== purL – phosphoribosylformylglycinamidine synthase subunit PurL, Haloferax volcanii [HVO_1048] ==

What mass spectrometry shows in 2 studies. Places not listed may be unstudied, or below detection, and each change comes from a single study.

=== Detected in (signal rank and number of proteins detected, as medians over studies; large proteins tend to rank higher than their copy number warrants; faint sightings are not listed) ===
• cultured cells  #840 of 2200 (1 study)

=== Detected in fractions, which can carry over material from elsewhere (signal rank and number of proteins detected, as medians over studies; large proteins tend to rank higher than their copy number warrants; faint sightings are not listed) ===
• cultured cells, soluble fraction  #270 of 2200 (1 study)
• cultured cells, membranes  #460 of 2200 (1 study)